# Mus musculus Serpina1e, Alpha-1-antitrypsin 1-5

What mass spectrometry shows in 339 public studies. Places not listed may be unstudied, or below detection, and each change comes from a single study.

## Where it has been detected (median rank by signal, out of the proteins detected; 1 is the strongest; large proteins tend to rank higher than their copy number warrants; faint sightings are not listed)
ascites: #16 of 1500 (2 studies, 15 to 18)
subcutaneous white adipose tissue: #63 of 6900 (2 studies, 41 to 85)
synovial fluid: #44 of 2000 (1 study)
cerebrospinal fluid: #36 of 900 (8 studies, middle half 26 to 79)
brain interstitial fluid: #28 of 510 (1 study)
blood plasma: #30 of 440 (19 studies, middle half 18 to 86)
bronchoalveolar lavage fluid: #42 of 690 (4 studies, 10 to 200)
oral lavage: #23 of 200 (1 study)
gonadal white adipose tissue: #54 of 1000 (1 study)
peritoneal fluid: #23 of 160 (1 study)
efferent mesenteric lymph: #36 of 350 (1 study)
peripheral nerve: #110 of 2900 (1 study)
blood plasma (Mus musculus with Candida albicans): #45 of 450 (1 study)
right atrium: #170 of 5500 (1 study)
blood serum: #49 of 430 (6 studies, 7 to 200)
adipose tissue: #200 of 6500 (1 study)
left atrium: #190 of 5500 (1 study)
afferent mesenteric lymph: #48 of 330 (1 study)
subcutaneous adipose tissue: #240 of 6200 (2 studies, 210 to 260)
pancreas: #260 of 7000 (3 studies, 100 to 2000)
sciatic nerve: #250 of 6400 (5 studies, 95 to 760)
visceral adipose tissue: #260 of 6300 (2 studies, 130 to 390)
urine: #80 of 580 (5 studies, 47 to 230)
paw skin: #320 of 6900 (2 studies, 220 to 410)
tendon: #210 of 3000 (2 studies, 170 to 240)
periodontal ligament: #91 of 500 (1 study)
aorta: #220 of 2800 (6 studies, 63 to 3000)
feces (microbial community with Mus musculus): #100 of 530 (2 studies, 20 to 180)
cecal contents (microbial community with Mus musculus): #200 of 1800 (1 study)
epididymal white adipose tissue: #350 of 5500 (4 studies, 59 to 930)
soleus muscle: #330 of 3600 (6 studies, 170 to 1100)
quadriceps muscle: #310 of 3100 (3 studies, 180 to 380)
circle of Willis: #360 of 4000 (1 study)
nucleus pulposus: #380 of 4300 (1 study)
brown adipose tissue: #430 of 4500 (10 studies, middle half 200 to 580)
skin: #340 of 2600 (4 studies, 180 to 3200)
right ventricle: #480 of 5000 (2 studies, 300 to 670)
small mesenteric artery: #230 of 1100 (1 study)
heart: #460 of 3400 (25 studies, middle half 260 to 750)
proximal colon: #620 of 5900 (1 study)
skeletal muscle: #470 of 3200 (11 studies, middle half 280 to 970)
ileum: #660 of 6100 (1 study)
lung: #730 of 7100 (8 studies, middle half 180 to 1500)
flexor digitorum brevis muscle: #360 of 1700 (1 study)
thoracic aorta: #590 of 4400 (2 studies, 410 to 780)
left ventricle: #660 of 4900 (3 studies, 330 to 1200)
lung neutrophils: #610 of 4200 (1 study)
forepaw: #560 of 3500 (1 study)
distal colon: #750 of 6000 (1 study)
heart left ventricle: #620 of 3500 (6 studies, 140 to 2600)
kidney cortex: #450 of 1800 (1 study)
carotid artery: #190 of 300 (1 study)
muscle: #540 of 2200 (2 studies, 300 to 780)
kidney: #880 of 5700 (17 studies, middle half 410 to 2200)
aortic arch: #380 of 1000 (2 studies, 170 to 580)
cornea: #400 of 1100 (1 study)
hippocampal graft (Homo sapiens with Mus musculus): #1000 of 7600 (1 study)
bone marrow: #920 of 5800 (2 studies, 88 to 1800)
extensor digitorum longus muscle: #720 of 3400 (2 studies, 390 to 1100)
olfactory bulb: #710 of 2800 (1 study)
back skin: #820 of 3600 (1 study)
prostate: #760 of 3100 (2 studies, 660 to 860)
muscle-tendon junction: #810 of 3400 (1 study)
middle cerebral artery: #460 of 1100 (1 study)
gastrocnemius muscle: #690 of 2300 (6 studies, 220 to 1000)
saliva: #830 of 2700 (1 study)
liver endothelial cells: #1000 of 4100 (1 study)
liver: #1100 of 4700 (75 studies, middle half 790 to 1800)
tibialis anterior muscle: #730 of 1900 (3 studies, 340 to 730)
spleen: #1600 of 8200 (4 studies, 410 to 1900)
diaphragm: #1400 of 6100 (1 study)
jejunum: #1300 of 4500 (2 studies, 750 to 1800)
colon: #1200 of 3900 (7 studies, 90 to 3000)
sublingual gland: #1200 of 3900 (1 study)
frontal cortex: #1300 of 4200 (1 study)
hypothalamus: #1700 of 6700 (4 studies, 1200 to 4400)
thymus: #1900 of 7900 (2 studies, 1900 to 2000)
testis: #1800 of 6600 (6 studies, 820 to 2300)
sperm: #1400 of 3800 (2 studies)
dorsal root ganglion: #2000 of 7900 (3 studies, 600 to 2900)
peritoneal mast cells: #1600 of 4700 (1 study)
cerebellum: #1800 of 6000 (2 studies, 1100 to 2500)
cerebral cortex: #1900 of 6600 (7 studies, 860 to 2600)
dentate gyrus: #1700 of 4700 (1 study)
prefrontal cortex: #1900 of 5600 (2 studies, 1600 to 2200)
colon (Mus musculus with Citrobacter rodentium): #1700 of 4700 (1 study)
abscess interface (Mus musculus with Staphylococcus aureus): #1200 of 2200 (1 study)
superior mesenteric artery: #1300 of 2400 (1 study)
cortical thymic epithelial cells: #1400 of 2900 (1 study)
brain endothelial cells: #1800 of 4300 (2 studies, 1300 to 2300)
intestine: #2600 of 7800 (2 studies, 2200 to 2900)
primary hepatocytes: #2100 of 4900 (2 studies, 1800 to 2300)
hepatocytes: #2400 of 6600 (3 studies, 1600 to 4500)
small intestine: #2500 of 6900 (1 study)
bone marrow neutrophils: #2000 of 4200 (1 study)
medial prefrontal cortex: #1600 of 2400 (1 study)
peritoneal exudate cells: #2300 of 4700 (1 study)
hippocampus: #2300 of 4900 (15 studies, middle half 1400 to 3000)
cortex: #2200 of 4200 (1 study)
stomach: #3400 of 8000 (2 studies, 2800 to 4000)
liver-recruited macrophages: #2600 of 4600 (1 study)
brain: #3000 of 5800 (15 studies, middle half 1500 to 3700)
corpus callosum: #2600 of 4500 (1 study)
splenic red pulp macrophages: #3200 of 6400 (1 study)
calvaria: #2700 of 4600 (1 study)
thalamus: #4300 of 8800 (1 study)
small intestine epithelium: #3400 of 4900 (1 study)
pelvis: #3800 of 6100 (1 study)
forearm bone: #4000 of 6400 (1 study)
femur: #4000 of 6200 (1 study)
embryo: #3800 of 5700 (1 study)
kidney tubules: #4500 of 6600 (1 study)
glomeruli: #5800 of 9700 (1 study)

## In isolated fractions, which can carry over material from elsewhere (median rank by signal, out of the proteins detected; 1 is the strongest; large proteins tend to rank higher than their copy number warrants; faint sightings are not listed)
blood plasma, depleted of abundant proteins: #12 of 130 (2 studies, 3 to 22)
blood serum, glycoprotein enrichment: #27 of 600 (1 study)
cerebrospinal fluid, depleted of abundant proteins: #17 of 220 (1 study)
lung, soluble fraction: #53 of 1900 (1 study)
lung, insoluble fraction: #80 of 2000 (1 study)
blood serum, HDL: #62 of 610 (1 study)
blood serum, depleted of abundant proteins: #150 of 1600 (2 studies, 81 to 210)
cerebral cortex, cytosol: #370 of 8200 (1 study)
pancreas, peptide fraction (molecular weight cut-off filtrate): #97 of 510 (1 study)
blood serum, VLDL: #150 of 960 (1 study)
triceps brachii muscle, soluble fraction: #150 of 720 (1 study)
adipocytes, extracellular vesicles: #280 of 1800 (1 study)
hippocampus, cytosol: #670 of 7800 (1 study)
Engelbreth-Holm-Swarm sarcoma, extracellular matrix: #310 of 1600 (1 study)
heart, membranes: #540 of 4900 (1 study)
gastrocnemius muscle, soluble fraction: #720 of 4300 (1 study)
liver, mitochondria: #660 of 2700 (1 study)
tail tendon, soluble fraction: #650 of 2600 (1 study)
heart left ventricle, soluble fraction: #1000 of 3800 (1 study)
striatum, synaptosomes: #2300 of 7800 (1 study)
brain microvessels, microvascular fragments: #2600 of 9100 (1 study)

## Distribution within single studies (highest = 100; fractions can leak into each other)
lung 100, heart 75, kidney 44, skeletal muscle 44, down to telencephalon 29
kidney 100, liver 79, brain 33
tendon 100, skeletal muscle 21, muscle-tendon junction 14
kidney 100, liver 84, brain 20

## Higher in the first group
blood plasma of male C57BL/6J mice; endurance exercise vs no exercise, both on a high-fat diet: 3.9x (n=11)
blood plasma of male C57BL/6J mice; high-intensity interval training vs no exercise, both on a high-fat diet: 3.7x (n=8)
blood plasma of C57BL/6 (Black) mice; 12 days after Trypanosoma brucei brucei infection vs before infection, in control Black mice: 8.6x (n=3)
extracellular vesicles from bronchoalveolar lavage fluid of C57BL/6J mice; JQ1 vs no inhibitor, both with poly I:C: 2.9x (n=6)
extracellular vesicles from bronchoalveolar lavage fluid of C57BL/6J mice; ZL0454 vs no inhibitor, both with poly I:C: 2.2x (n=6)
carotid artery and aortic vessel segments of ApoE-/- C57BL/6J mice on a high-fat diet after tandem stenosis surgery; unstable plaque vs healthy plaque-free artery: 2.3x (n=8)
corpus callosum of mice; lysolecithin lesion at 7 dpi vs no injection: 3.2x (n=4)
kidney of male mice; ischemia-reperfusion injury vs sham, both on control diet: 1.8x (n=3)
kidney of male mice; ischemia-reperfusion injury vs sham, both on methionine-deprived diet: 1.6x (n=3)
kidney of mice with hepatocyte-specific Uox deletion and control mice; liver-specific Uox knockout vs control: 5.9x (n=6)
liver of C57BL/6N-background mice; Apc/Smad4 intestinal cancer cachexia vs wild-type littermates, females: 1.7x (n=2)
liver of mice; treadmill exercise training vs sedentary, both on a high-fat diet: 5.3x (n=8)
lung of adult male C57BL/6 mice; LPS vs saline control: 2x (n=3)
lung of adult male C57BL/6 mice; LPS plus insulin vs saline control: 2.2x (n=3)
lung of adult C57BL/6J mice; bleomycin (21 days) vs PBS, in wild type: 1.5x (n=3)
pancreas of mice; cerulein-induced acute pancreatitis vs sham: 2.9x (n=6)
right ventricle of mice; Pkp2 conditional knockout vs control: 1.5x (n=5)
skin of mice; skin incision vs sham: 3x (n=3)
tears of adult female mice; corneal abrasion (18 h) vs basal, in Pax6+/- mutant mice: quantified only in Female mutant abraded (n=5)

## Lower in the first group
adipocyte-derived extracellular vesicles from epididymal white adipose tissue of male C57BL/6J mice, isolated by size-exclusion chromatography; obese vs lean mice, SEC-isolated AdEVs: 2.9x (n=4)
aorta arch of adult male Ldlr-/- mice; high-fat diet vs normal chow diet: 4.3x (n=5)
aorta of Ldlr-deficient mice; high-fat diet vs regular chow diet, 3 months: 2.5x (n=4)
aorta of Ldlr-deficient mice; high-fat diet vs regular chow diet, 6 months: 5.2x (n=4)
blood plasma of male C57BL/6J mice; high-fat diet vs chow diet, both without exercise: 5.3x (n=11)
blood plasma of mice; Stab2 knockout vs wild type: 2x (n=5)
blood plasma of haptoglobin-knockout mice; 12 days after Trypanosoma brucei brucei infection vs before infection, in haptoglobin-knockout mice: 2.7x (n=3)
blood serum of adult male C57BL/6JCrl mice; adenine-induced chronic kidney disease vs control diet, both vehicle-treated: 3.5x (n=5)
tibial bone marrow of adult male C57BL/6JCrl mice; adenine-induced chronic kidney disease vs control diet, both vehicle-treated: 2.9x (n=5)
interscapular brown adipose tissue of mice; high-fat diet vs normal chow diet: 15x (n=4)
brown adipose tissue of adult male C57BL/6J mice; diet-induced obesity (high-fat diet) vs normal chow control: 2.8x (n=6)
tibial cortical bone of adult male C57BL/6JCrl mice with bone marrow removed; adenine-induced chronic kidney disease vs control diet, both vehicle-treated: 3.2x (n=5)
epididymal visceral white adipose tissue of mice; 8 weeks high-fat diet vs 8 weeks regular chow: 1.6x (n=5)
epididymal visceral white adipose tissue of mice; 4 weeks high-fat diet then 4 weeks chow vs 8 weeks regular chow: 3.3x (n=5)
gastrocnemius muscle of adult male mice; COX10 knockout vs wild type: 3.2x (n=3)
NP-40 soluble fraction of left ventricles of 14-17 week old mice; Rbm20 P635L knock-in vs wild type: 4.5x (n=6)
inguinal white adipose tissue of adult male C57BL/6J mice; high-fat diet-induced obesity vs chow-fed control: 2.9x (n=5)
kidney of C57BL/6J mice; 4 weeks vs 1 week of age: 1.7x (n=10)
kidney of male mice; methionine-deprived diet vs control diet, both after ischemia-reperfusion injury: 2.3x (n=3)
livers of 5-week-old HyD-LIR flox/flox mice; hepatocyte-specific HyD-LIR-Venus expression (Alb-Cre) vs HyD-LIR flox/flox control without Cre: 14x
liver of mice; CDAHFD vs regular chow: 1.7x (n=6)
liver of mice fed a choline-deficient, L-amino acid-defined, high-fat diet; CGI-58 ASO vs control ASO, both on CDAHFD: 2x (n=6)
liver of adult C57BL/6 mice; NRF1 knockout vs control: 1.9x (n=12)
livers of adult female mice after 24 h fasting; hepatocyte Tsc1 knockout vs wild type: 1.7x (n=4)
livers of adult female mice after 24 h fasting; hepatocyte Tsc1 knockout with RagA GTP vs wild type: 4.3x (n=4)
liver of mice; advanced NASH (fibrotic) vs normal: 5.4x (n=8)
liver of Ldlr-deficient mice; high-fat diet vs regular chow diet, 6 months: 17x (n=6)
liver of mice; liver-specific Lonp1 knockout vs wild type: 5.6x (n=3)
liver of mice; with gut microbiota vs germ-free, both fed high oleic safflower oil diet: 2.7x (n=5)
liver of mice; high-fat diet vs normal chow diet: 14x (n=8)
lung of adult C57BL/6J mice; Adh5 knockout vs wild type, both bleomycin-treated: 1.9x (n=3)
primary hepatocytes isolated from liver of adult male C57BL/6NTac mice and 2D-cultured vs liver of adult male C57BL/6NTac mice; 24 h 2D culture of primary hepatocytes vs whole liver: 2x (n=8)
prostate tissue of mice; hormone pellet (8 weeks) vs untreated: 4.7x (n=7)

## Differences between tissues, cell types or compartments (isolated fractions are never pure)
Mus musculus; heart vs skeletal muscle: 1.6x higher (n=4)
Mus musculus; kidney vs brain: 3x higher (n=2)
Mus musculus; kidney vs brain: 4.9x higher (n=2)
hepatocytes sorted by CD73 and E-cadherin from mouse liver; lobule layer 8 vs lobule layer 1: 3.8x higher (n=5)
Mus musculus; liver vs brain: 2.4x higher (n=2)
Mus musculus; liver vs brain: 4.2x higher (n=2)
Mus musculus; epithelial cell-enriched fraction vs whole jejunum tissue: 2.8x lower (n=9)
soleus muscle of mice, dissected into parts; tendon vs central muscle: 5.2x higher (n=4)
soleus muscle of mice, dissected into parts; tendon vs muscle-tendon junction: 6.3x higher (n=4)